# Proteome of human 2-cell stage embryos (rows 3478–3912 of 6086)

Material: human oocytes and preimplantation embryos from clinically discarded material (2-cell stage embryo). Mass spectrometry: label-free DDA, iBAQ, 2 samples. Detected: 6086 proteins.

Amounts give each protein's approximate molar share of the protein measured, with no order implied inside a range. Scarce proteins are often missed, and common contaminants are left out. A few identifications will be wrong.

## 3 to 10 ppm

• ABCD4
• ACSF2
• ANKIB1
• AP1S2
• ARHGAP19
• ARHGAP26
• ARHGEF1
• ATE1
• ATM
• ATP6AP1
• BABAM2
• BEND7
• BRPF3
• C1GALT1C1
• CCDC43
• CDK16
• CDK6
• CELF2
• CLPX
• COA5
• COMMD2
• CPS1
• CWC22
• DDX12P
• DDX21
• DLG3
• ECPAS
• ECT2
• EDRF1
• ELMO2
• EMC10
• EXOSC10
• FAM107B
• FAM234B
• FNDC3B
• GAK
• GALE
• GATD1
• GNA11
• GNAS
• GSKIP
• HAUS3
• HGS
• HIC2
• HMMR
• HOMEZ
• ILVBL
• INTS9
• IRF3
• ISG20
• JMJD4
• KEAP1
• KHNYN
• KIF15
• KIF1A
• KRIT1
• LIN7C
• LOXL2
• MANEA
• MAP3K7
• MAPK7
• MAPKAPK2
• MED20
• MPP7
• MRPL17
• MRPL37
• MRPL38
• MTCL1
• MTHFD2
• NCALD
• NDE1
• NT5C3B
• PALS1
• PELO
• PIK3R1
• PNMA3
• POGLUT1
• POLR2B
• PPDPF
• PRDM15
• PRTFDC1
• PTPRF
• RBM25
• RFESD
• RFLNB
• RNF34
• RPS15
• RTTN
• SBF2
• SCO1
• SHROOM2
• SIPA1L1
• SLC41A3
• SMARCB1
• SMARCD1
• SPARC
• STAMBPL1
• STRN4
• TBC1D7
• THOC2
• TTC17
• UBAC2
• YKT6
• ZNF639
• ZWILCH

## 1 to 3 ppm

• ABI1
• ACP2
• ACSF3
• ACSS2
• ADD3
• ADISSP
• AGPAT2
• AHCTF1
• AKAP8L
• AKT3
• ALG9
• ANGPTL2
• ANKFY1
• ANKRD27
• ANKRD46
• AP1G2
• AP3B2
• APOL2
• APPL2
• APRT
• ARFRP1
• ARHGAP44
• ARHGEF2
• ARIH2
• ARMC6
• ARPC1A
• ASDURF
• ATG4A
• ATG5
• BBS2
• BOD1L1
• BOK
• BOLA1
• CAPN1
• CASP7
• CBL
• CCDC160
• CCDC88A
• CCHCR1
• CDK8
• CEP104
• CHAF1A
• CHD4
• COG5
• COG6
• COG8
• COMMD5
• COQ8A
• CORO7
• CPQ
• CRBN
• CRCP
• CREBZF
• CRTAP
• CRYZL1
• CSNK1D
• CTNND2
• CTU2
• CUL2
• CWC27
• CXorf38
• DARS2
• DBR1
• DCAF4
• DDB2
• DENND5A
• DHRS4
• DNA2
• DNAJC14
• DOCK7
• DOHH
• DPPA4
• DPYS
• DSC2
• DTNA
• DTWD1
• DUSP12
• EARS2
• EEA1
• EEF2K
• ELF2
• EMD
• EP400
• ERCC6
• ESYT2
• EXOC6
• EXOC7
• EXOSC3
• FAF1
• FAH
• FAM111B
• FAM131A
• FBLN1
• FGF1
• FKBP5
• FKBP7
• FLCN
• FLT1
• FMNL3
• FN3K
• FUNDC1
• GAA
• GAB2
• GGCX
• GID8
• GIGYF1
• GPC4
• GPCPD1
• GTF3C5
• GUF1
• GZF1
• HAGH
• HDAC1
• HK2
• HLTF
• HPS5
• HTT
• IFT140
• IGF2R
• IKBIP
• IKBKG
• IRAK1
• ITGA6
• ITGAV
• ITSN2
• KANSL2
• KATNAL1
• KCTD12
• KDM6A
• KIAA1217
• KIF3A
• KLC4
• KLHL11
• KLHL26
• LAMB2
• LARP4
• LLGL2
• LNPEP
• LPIN2
• LRRC1
• LYSET
• MAGED4
• MAGEH1
• MAGI2
• MAP3K20
• MAP3K3
• MAP9
• MFN2
• MIS18BP1
• MON1A
• MRI1
• MRPL2
• MRPS28
• MT-ND4
• MTRR
• MVB12A
• MYBBP1A
• MYD88
• MYG1
• MYO1B
• NAA35
• NAGPA
• NAT10
• NBEA
• NCAPH2
• NCBP1
• NCOA6
• NDUFAF6
• NEK1
• NEK9
• NELFE
• NMRK2
• NPC1
• NSUN2
• NSUN5
• NUDT9
• OBSL1
• ODF2L
• OGA
• OGFRL1
• OSBPL3
• OTUD7B
• PAK6
• PALB2
• PALM3
• PARN
• PEX13
• PHKB
• PHLPP1
• PI4K2A
• PIP4K2B
• PKNOX1
• PLCD1
• PLPP6
• POLD1
• POLR1G
• POLR2D
• POLR2J
• POMGNT1
• POP1
• PPIP5K2
• PPM1H
• PPP2R3A
• PPTC7
• PRPF40A
• PRPF6
• PSAT1
• PSME4
• PSRC1
• PUDP
• PXK
• QSOX2
• RAB33A
• RAB33B
• RAB43
• RABEP1
• RAD50
• RAD54L2
• RALGAPA2
• RANBP9
• RAP2B
• RARG
• RBM17
• RCOR1
• RDH14
• RECQL5
• RELA
• RFFL
• RFXANK
• RHOF
• RILPL1
• RINT1
• RIPOR1
• RMDN1
• RNF170
• RNF213
• RNMT
• RO60
• RPP40
• RPTOR
• RRP12
• SAAL1
• SAP130
• SAR1B
• SART3
• SCAPER
• SEC14L2
• SEC31A
• SEC62
• SECISBP2
• SELENOH
• SEPTIN10
• SESTD1
• SF3A3
• SFMBT1
• SGO2
• SH2D3C
• SH3PXD2B
• SLC25A14
• SLC25A24
• SLC38A10
• SLC7A6
• SNAP29
• SNCG
• SPATA33
• SPINT2
• SRGAP3
• SRSF11
• STAU2
• STRBP
• STXBP1
• SUCO
• SUV39H1
• SYN2
• SYNE2
• TAOK2
• TBC1D16
• TBC1D17
• TBCEL
• TCERG1
• TELO2
• TES
• TEX10
• TFRC
• THTPA
• TIAM1
• TJP1
• TMCC1
• TMEM70
• TMTC4
• TMUB1
• TMX2
• TP53BP1
• TPRG1L
• TRAM1
• TRIM62
• TRUB2
• TSC1
• TSR3
• TUSC2
• TUSC3
• TWNK
• UBE3A
• UBN1
• UBR5
• UNC13B
• URB1
• USP20
• USP25
• USP7
• UXT
• VIL1
• VSNL1
• WDR26
• WDTC1
• XIAP
• XPNPEP3
• YES1
• YIPF6
• YLPM1
• YTHDC1
• ZDHHC13
• ZHX2
• ZMYM3
• ZNF277
• ZNF398
• ZNF444
• ZNF609
• ZSWIM3
• ZZEF1